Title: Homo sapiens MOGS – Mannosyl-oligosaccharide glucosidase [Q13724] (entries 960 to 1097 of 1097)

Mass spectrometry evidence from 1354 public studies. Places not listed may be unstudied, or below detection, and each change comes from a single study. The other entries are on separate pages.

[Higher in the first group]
3D neural stem cell spheroids derived from human SBAD2 iPSCs by neural induction vs human SBAD2 induced pluripotent stem cells | day 21 neural stem cells vs day 0 iPSCs | 1.6-fold (n=5)
human OMM2.5 uveal melanoma cells expressing Cas9 with a doxycycline-inducible CDS2 sgRNA | doxycycline-induced CDS2 knockout vs DMSO vehicle | 1.3-fold (n=3)
pancreatic cells differentiated in vitro from human embryonic stem cell line HUES8 | day 59 duct-like organoids vs day 13 pancreatic progenitors | 1.4-fold (n=3)
human RD-ES Ewing sarcoma cells with doxycycline-inducible EWSR1-FLI1 shRNA | doxycycline-induced EWSR1-FLI1 knockdown vs untreated | 1.5-fold (n=3)
human ReNcell neural stem cells differentiated into neurons | day 18 vs day 0 of neuronal induction, 2D culture | 1.5-fold (n=2)
human ReNcell neural stem cells differentiated into neurons | day 8 vs day 0 of neuronal induction, 3D culture | 1.5-fold (n=2)
human ReNcell neural stem cells differentiated into neurons | day 18 vs day 0 of neuronal induction, 3D culture | 1.6-fold (n=2)
human RPE1 cells arrested in G1 with palbociclib | palbociclib 6 days vs 2 days | 1.4-fold (n=3)
human SH-SY5Y neuroblastoma cells | retinoic acid (7 days) vs vehicle | 1.7-fold (n=3)
human SH-SY5Y neuroblastoma cells | differentiated vs undifferentiated, wild type | 1.6-fold (n=3)
human SH-SY5Y neuroblastoma cells | retinoic acid in 10% FBS for 6 days vs undifferentiated | 4.1-fold (n=3)
human SH-SY5Y neuroblastoma cells | retinoic acid then retinoic acid plus TPA in 10% FBS for 6 days vs undifferentiated | 3.7-fold (n=3)
human SH-SY5Y neuroblastoma cells | retinoic acid in 3% FBS for 6 days vs undifferentiated | 2.8-fold (n=3)
human SH-SY5Y neuroblastoma cells | retinoic acid then retinoic acid plus TPA in 3% FBS for 6 days vs undifferentiated | 2.2-fold (n=3)
human SH-SY5Y neuroblastoma cells | differentiation for 10 days vs undifferentiated, wild type | 1.6-fold (n=3)
full-thickness skin biopsies from leg wounds of healthy older adults | 2 days after wounding vs 1 day after wounding | 2.2-fold (n=14)
full-thickness skin biopsies from leg wounds of healthy older adults | 7 days after wounding vs 1 day after wounding | 1.7-fold (n=14)
human SK-MEL-2 melanoma cells | CDS2 knockout vs control sgRNA | 1.5-fold (n=4)
patient-derived SU-DIPGXIII diffuse midline glioma cells | FB23-2 (8 µM, 24 h) vs DMSO | 2.4-fold (n=3)
human SW1222 colorectal cancer cells | hypoxia vs normoxia, both at pH 6.4 | 1.7-fold (n=3)
in vitro stimulated primary human T cells | chronic vs acute stimulation at day 6 | 1.8-fold (n=3)
human THP-1 cells | Semliki Forest virus infection vs mock | 2.1-fold (n=4)
PMA-differentiated human THP-1 macrophages | MVA infection (12 h) vs mock-infected (12 h) | 1.4-fold (n=2)
PMA-differentiated human THP-1 macrophages | MVA infection with cytosine arabinoside (12 h) vs mock-infected (12 h) | 1.3-fold (n=2)
PMA-differentiated human THP-1 macrophages vs human THP-1 cells | PMA-differentiated M0 macrophages vs undifferentiated THP-1 monocytes | 2.4-fold (n=3)
human U937 promonocytic cells | DON vs untreated | 1.3-fold (n=3)
human U937 promonocytic cells | DON plus prostratin vs untreated | 1.4-fold (n=3)

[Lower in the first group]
human 22Rv1 prostate cancer cells expressing CRISPRi | PTGES3 CRISPRi knockdown vs control sgRNA | 1.6-fold (n=3)
primary human brain astrocytes cultured from healthy cortical tissue | HIV-1 and SARS-CoV-2 co-infection vs mock | 1.3-fold (n=3)
primary B cells isolated from human peripheral blood and cultured | EBV infection (2 days) vs uninfected | 1.6-fold (n=3)
primary B cells isolated from human peripheral blood and cultured | EBV infection (4 days) vs uninfected | 2-fold (n=3)
primary B cells isolated from human peripheral blood and cultured | EBV infection (7 days) vs uninfected | 2-fold (n=3)
primary B cells isolated from human peripheral blood and cultured | EBV infection (14 days) vs uninfected | 1.8-fold (n=3)
chromatin fraction of human BLaER1 cells | 24 h after induction vs uninduced, both DMSO vehicle | 2.1-fold (n=3)
high-abundance-protein-depleted serum from adult humans | COVID-19 patients vs healthy controls | 1.4-fold (n=7)
human BT-549 breast cancer cells vs human MCF-10A breast epithelial cells | BT-549 triple-negative breast cancer cells vs non-tumorigenic MCF-10A cells | 2.4-fold (n=9)
chronically stimulated human primary CD8+ T cells expanded in culture | TWS119 (7 µmol/L) vs DMSO | 1.9-fold (n=3)
human CHLA-25 Ewing sarcoma cells with doxycycline-inducible EWSR1-ERG shRNA | doxycycline-induced EWSR1-ERG knockdown vs untreated | 1.7-fold (n=3)
esophageal biopsies from humans | Barrett's esophagus vs normal esophagus | 7.7-fold (n=5)
human FreeStyle 293-F (HEK293) suspension cells | AAV5 triple transfection (72 h) vs mock transfection | 1.5-fold (n=3)
human HT-29 colorectal adenocarcinoma cells | 25 µM mitragynine (24 h) vs DMSO vehicle | 2-fold (n=5)
human HT-29 colorectal adenocarcinoma cells | 50 µM mitragynine (24 h) vs DMSO vehicle | 1.7-fold (n=5)
human Huh7.5 hepatoma cells transduced with lentivirus | dengue virus 2 infection vs mock, in empty-vector control cells | 8.2-fold (n=5)
H9 human embryonic stem cells differentiating into induced neurons by NGN2 induction | day 10 vs day 0 of neuronal differentiation | 1.3-fold (n=2)
H9 human embryonic stem cells differentiating into induced neurons by NGN2 induction | day 12 vs day 0 of neuronal differentiation | 1.4-fold (n=2)
human JeKo-1 mantle cell lymphoma cells with CRISPR activation | RNF19B activation vs non-targeting control, both after CTL019 CAR-T cells | 1.6-fold (n=3)
liver tissue from patients with hepatocellular carcinoma | hepatocellular carcinoma tumor vs adjacent non-tumor tissue | 1.6-fold (n=124)
liver tissue of hepatocellular carcinoma patients | hepatocellular carcinoma tumor vs matched adjacent non-tumor tissue | 1.6-fold (n=8)
formalin-fixed paraffin-embedded liver tissue from patients with hepatocellular carcinoma | lymphocyte-rich hepatocellular carcinoma vs adjacent normal tissue | 1.9-fold (n=13)
human LNCaP prostate cancer cells vs human RWPE-1 benign prostate epithelial cells | LNCaP prostate cancer cells vs benign RWPE-1 cells, both in MEM | 2-fold (n=3)
human MCF7 breast cancer cells | long-term estrogen-deprived (LTED) vs parental, both serum-starved and unstimulated | 1.6-fold (n=3)
human MCF7 breast cancer cells | long-term estrogen-deprived (LTED) cells in their own estrogen-free medium vs parental cells in normal medium | 1.6-fold (n=3)
human MDA-MB-231 breast cancer cells vs human MCF-10A breast epithelial cells | MDA-MB-231 triple-negative breast cancer cells vs non-tumorigenic MCF-10A cells | 2.7-fold (n=9)
extracellular vesicles secreted by human MOLM-14 acute myeloid leukemia cells | 100 nM crenolanib vs DMSO control | 1.3-fold (n=3)
formalin-fixed paraffin-embedded pancreas tissue from people | acinar cell carcinoma vs normal | 2-fold (n=9)
formalin-fixed paraffin-embedded pancreas tissue from people | pancreatoblastoma vs normal | 2.2-fold (n=9)
formalin-fixed paraffin-embedded pancreas tissue from people | pancreatic ductal adenocarcinoma vs normal | 2.5-fold (n=9)
primary human retinal endothelial cells | miR-143 mimic vs scrambled control miRNA | 1.6-fold (n=4)
sonicate fluid from arthroplasty components removed at revision surgery from people | periprosthetic joint infection vs non-infectious arthroplasty failure | 1.8-fold (n=24)

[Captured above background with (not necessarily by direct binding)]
anti-HA pull-downs of ER-enriched post-mitochondrial fractions from human A549 cells | calnexin-HA pull-down vs untagged-cell pull-down, mock-infected | 11-fold (n=6)
anti-FLAG pull-downs from human AC16 cardiomyocytes | FLAG-PLIN5(Δ461-463) pull-down vs FLAG-β-Gal pull-down | quantified only in PLIN5 Δ461-463 IP (n=3)
anti-V5 pull-downs from human COV318 ovarian cancer cells | V5-CT45 pull-down vs V5 alone | 5.4-fold (n=3)
anti-FLAG pull-downs from human cells expressing FLAG-tagged constructs | RP11-433J24.5 microprotein pull-down vs FLAG control | 3.2-fold (n=3)
anti-GFP pull-downs from human ERCC1-deficient cells expressing GFP constructs | GFP-ERCC1 R156W pull-down vs GFP alone, untreated | 3.9-fold (n=4)
anti-GFP pull-downs from human ERCC1-deficient cells expressing GFP constructs | GFP-ERCC1 R156W pull-down vs GFP alone, after UV | 2.3-fold (n=4)
streptavidin pull-downs of biotinylated proteins from human cells expressing TurboID constructs | TurboID-KCNK3 pull-down vs YFP or empty-vector control | quantified only in TurboID-KCNK3 (n=4)
streptavidin pull-downs from human cultured cells expressing BirA*-Flag fusions | PHB2-BirA*-Flag pull-down vs BirA*-Flag alone | 5.1-fold (n=3)
GFP pull-downs from human cultured epithelial cells | TXNDC15-GFP pull-down vs control IP | 5.3-fold (n=2)
streptavidin bead pull-downs from lysates of differentiated human KM571 muscle cells | LNA phosphorothioate SSO pull-down vs beads alone | quantified only in LNA SSO (n=3)
streptavidin bead pull-downs from lysates of differentiated human KM571 muscle cells | 2'MOE phosphorothioate SSO pull-down vs beads alone | quantified only in 2'MOE SSO (n=3)
streptavidin bead pull-downs from lysates of differentiated human KM571 muscle cells | tcDNA phosphorothioate SSO pull-down vs beads alone | quantified only in tcDNA SSO (n=3)
streptavidin bead pull-downs from lysates of differentiated human KM571 muscle cells | tcDNA TSB-C1 pull-down vs beads alone | quantified only in tcDNA TSB-C1 (n=3)
streptavidin bead pull-downs from lysates of differentiated human KM571 muscle cells | tcDNA TSB-T3 pull-down vs beads alone | quantified only in tcDNA TSB-T3 (n=3)
anti-V5 nanobody pull-downs from Toxoplasma gondii ME49-infected human foreskin fibroblasts | V5-MOSPD2 pull-down vs untagged control pull-down | quantified only in V5-MOSPD2 bait (n=2)
StrepTactin pull-downs from human HEK293 Flp-In T-REx cells | wild-type FUBI-eS30-StHA pull-down vs HASt-GFP pull-down | quantified only in FUBI-eS30 WT (n=3)
StrepTactin pull-downs from human HEK293 Flp-In T-REx cells | G73,74A FUBI-eS30-StHA pull-down vs HASt-GFP pull-down | quantified only in G73,74A mutant (n=3)
StrepTactin pull-downs from human HEK293 Flp-In T-REx cells | G74V FUBI-eS30-StHA pull-down vs HASt-GFP pull-down | quantified only in G74V mutant (n=3)
anti-FLAG pull-downs from human Flp-In T-REx HEK-293 cells expressing BirA-FLAG-GATAD1 | wild-type GATAD1 pull-down vs non-induced control | 3.6-fold (n=3)
anti-FLAG pull-downs from human Flp-In T-REx HEK-293 cells expressing BirA-FLAG-GATAD1 | GATAD1 S102D pull-down vs non-induced control | 2.4-fold (n=3)
anti-FLAG pull-downs from human Flp-In T-REx HEK-293 cells expressing BirA-FLAG-GATAD1 | GATAD1 S102A pull-down vs non-induced control | 4.4-fold (n=3)
anti-GFP pull-downs from human HEK293T cells transiently expressing GFP-fusion proteins | GFP-TRIB2 pull-down vs GFP alone | 4.3-fold (n=3)
streptavidin pull-downs of biotinylated proteins from human HEK293T cells transiently expressing APEX2 fusion proteins | GPER1-APEX2 proximity labelling vs APEX2-NES control | 18-fold (n=3)
streptavidin pull-downs of biotinylated proteins from human HEK293T cells transiently expressing APEX2 fusion proteins | GPER1-APEX2 with estradiol vs APEX2-NES control | 19-fold (n=3)
Af1521 macrodomain pull-downs from human HEK293T cells expressing YFP-PARP14 vs empty control-bead pull-downs from human HEK293T cells expressing YFP-PARP14 | Af1521 beads vs empty beads, with macrodomain 1 mutant PARP14 expressed | 2.1-fold (n=5, technical repeats)
Strep-Tactin XT pull-downs from human HEK293T cell lysate | E6AP-Ub conjugate pull-down vs ubiquitin bait pull-down | quantified only in E6AP-Ub bait (n=3)
anti-myc pull-downs from human HEK293T cells | EMC1-myc (Bpa variants) pull-down vs empty vector control | 5-fold (n=4)
pull-downs from human HEK293T cells | SAD P protein wild-type pull-down vs negative control pull-down | 11-fold (n=3)
pull-downs from human HEK293T cells | SAD P protein S179P mutant pull-down vs negative control pull-down | 13-fold (n=3)
human HEK293T cells expressing EMC3-mScarlet epitope-tag constructs | ER-tag anti-HA IP vs control-tag IP | 130-fold (n=3)
anti-FLAG pull-downs from human HKE3 colon cancer cells | FLAG-BAD pull-down vs empty vector pull-down | 2-fold (n=6)
human L3.6pl pancreatic cancer cells | 3D spheroids (tumor-initiating cell enriched) vs 2D culture | 1.9-fold (n=2)
human L3.6sl pancreatic cancer cells | 3D spheroids (tumor-initiating cell enriched) vs 2D culture | 2.4-fold (n=2)
streptavidin pull-downs of cell-surface proximity-labelled human MEL562 melanoma cells | TLR7 probe vs IgG control | 6.1-fold (n=3)
streptavidin pull-downs of newly synthesized extracellular matrix proteins from human NCI-H358 lung carcinoma cells grown in decellularized rat lung scaffolds | Ac4GalNAz-labelled pull-down vs vehicle (DMSO) pull-down | quantified only in scaffold Ac4GalNAz (n=3)
anti-V5 pull-downs from human OVCAR5 ovarian cancer cells | V5-CT45 pull-down vs V5 alone | 14-fold (n=3)
anti-HA pull-downs from human SH-SY5Y cells stably expressing HA-FLAG-tagged proteins | HA-FLAG-CCNF pull-down vs HA-FLAG-TBC1D7 pull-down | 4.2-fold (n=3)
biotin-azide Neutravidin pull-downs of photo-crosslinked probe-labelled proteins from human SJSA-1 cells | OB-b3 probe (1 µM) vs null probe (20 µM) | 3.4-fold (n=4)
biotin-azide Neutravidin pull-downs of photo-crosslinked probe-labelled proteins from human SJSA-1 cells | PP-2 probe (5 µM) vs null probe (20 µM) | 2.2-fold (n=4)
streptavidin-type (NeutrAvidin) enrichment of probe-labelled proteins from human SJSA-1 cells | OB-b3 probe vs parent compound OB-b alone | quantified only in probe (n=4)
BioID proximity-labelled proteins from human T-REx HEK293 cells | NS4B BioID vs negative control | 4.2-fold (n=4)
anti-HA pull-downs of the chromatin fraction from human U2OS SPT6-AID cells | HA-RPB3 pull-down vs untagged control pull-down | 2.4-fold (n=3)

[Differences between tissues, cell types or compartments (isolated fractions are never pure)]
Homo sapiens | embryonal carcinoma cells vs foreskin fibroblasts | 1.5-fold lower (n=3)
Homo sapiens | primary adipocytes vs stromal vascular fraction | 1.6-fold lower (n=7)
Homo sapiens | blood outgrowth endothelial cells vs umbilical vein endothelial cells, both untreated | 1.8-fold higher (n=3)
extracellular vesicles isolated by density gradient from postmortem brain tissue of individuals with Alzheimer's disease | density fraction 4 (endo-lysosomal-enriched EVs) vs fraction 1 (plasma membrane-enriched EVs) | 2-fold higher (n=8)
extracellular vesicles isolated by density gradient from postmortem brain tissue of individuals with Alzheimer's disease | density fraction 7 (mitochondria-enriched EVs) vs fraction 4 (endo-lysosomal-enriched EVs) | 1.6-fold higher (n=8)
extracellular vesicles isolated by density gradient from postmortem brain tissue of individuals with Alzheimer's disease | density fraction 8 vs fraction 1 | 2-fold higher (n=5)
Homo sapiens CD4+ T cells | nucleus vs cytosol, resting cells | 2.6-fold higher (n=3)
Homo sapiens CD4+ T cells | membrane/organelle fraction vs cytosol, resting cells | 3.2-fold higher (n=3)
cortical brain tissue of healthy adult humans | isolated cerebral vessels vs bulk cortical tissue | 6.4-fold higher (n=4)
FACS-sorted cells from human cerebral organoids carrying a DCX-YFP reporter | DCX-YFP high vs DCX-YFP negative cells, time point 1 | 3.8-fold lower (n=3)
laser-capture microdissected formalin-fixed lung tissue from humans | epithelium overlying fibroblastic foci vs IPF alveoli | 2.3-fold higher (n=11)
Homo sapiens | fibroblasts vs iPSCs | 1.3-fold higher (n=3)
Homo sapiens foreskin fibroblasts | nuclear vs cytoplasmic fraction, mock-infected | 1.6-fold lower (n=3)
Homo sapiens HBMEC/ciB cells | plasma membrane vs crude membrane in HBMEC/ciB cells | 1.9-fold lower (n=3)
Homo sapiens hCMEC/D3 cells | plasma membrane vs crude membrane in hCMEC/D3 cells | 1.7-fold lower (n=3)
human HEK293T cells expressing cleavable epitope-tagged REEP5 | microsomes vs cell lysate | 1.9-fold higher (n=3)
human HEK293T cells expressing cleavable epitope-tagged SEC61b | microsomes vs cell lysate | 1.8-fold higher (n=3)
Homo sapiens | hepatic stellate cells vs hepatocytes | 2.8-fold lower (n=3)
Homo sapiens | HepG2 cells vs PH5CH hepatocytes | 6-fold higher (n=3)
Homo sapiens | HUVECs vs iPSCs | 1.6-fold higher (n=3)
Homo sapiens iPSC-derived cortical neurons | neurites vs somata, wild-type ZNF804A | 2-fold lower (n=5)
human heart tissue biopsies from patients undergoing mitral valve surgery | left atrium vs left ventricle | 1.9-fold higher (n=3)
Homo sapiens | liver sinusoidal endothelial cells vs hepatocytes | 4.3-fold lower (n=3)
extracellular vesicles from human MDA-MB-231 breast cancer cells | MoVes vs small EVs | 19-fold higher (n=3)
human neural stem cells | nucleus vs cytosol | 1.7-fold higher (n=4)
Homo sapiens | ductal organoids vs exocrine tissue | 3.9-fold lower (n=2)
Homo sapiens | islets vs exocrine tissue, non-pregnant | 1.7-fold lower (n=6)
Homo sapiens | stroma vs tumor epithelium | 1.7-fold lower (n=15)
Homo sapiens | PC3 vs 22RV1 cells, both vehicle controls in full medium | 1.7-fold higher (n=2)
Homo sapiens | SCC-25 cells vs HSC-6 cells | 2.3-fold higher (n=3)
Homo sapiens trophectoderm stem cells | extruded nanovesicles vs whole cell lysate | 3.1-fold higher (n=5)
Homo sapiens trophectoderm stem cells | extracellular vesicles vs whole cell lysate | 2-fold lower (n=6)
Homo sapiens | visceral vs subcutaneous adipose tissue | 1.6-fold lower (n=32)
Homo sapiens | whole adipose tissue vs stromal vascular fraction | 1.5-fold lower (n=7)

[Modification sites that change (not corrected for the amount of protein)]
S363 phosphorylation (Q13724): washed blood platelets from healthy adult volunteers | CRP-XL (10 µg/ml, 5 min) vs resting | 1.4-fold lower (n=5)
T18 phosphorylation (Q13724): human retinal pigment epithelial cells | USP7 inhibitor (4 h) vs untreated | 1.5-fold higher (n=2)
T18 phosphorylation (Q13724): human retinal pigment epithelial cells | okadaic acid vs untreated | 1.7-fold higher (n=3)